IGLC1 – Immunoglobulin lambda constant 1, Homo sapiens

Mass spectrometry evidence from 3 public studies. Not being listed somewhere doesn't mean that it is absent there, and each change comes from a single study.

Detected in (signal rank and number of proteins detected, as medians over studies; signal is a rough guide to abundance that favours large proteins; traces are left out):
* tonsil	no. 58 of 5000 (1 study)
* thyroid	no. 450 of 1900 (1 study)
* CD34+ bone marrow cells	no. 1300 of 4100 (1 study)
* AML blasts	no. 2200 of 5000 (1 study)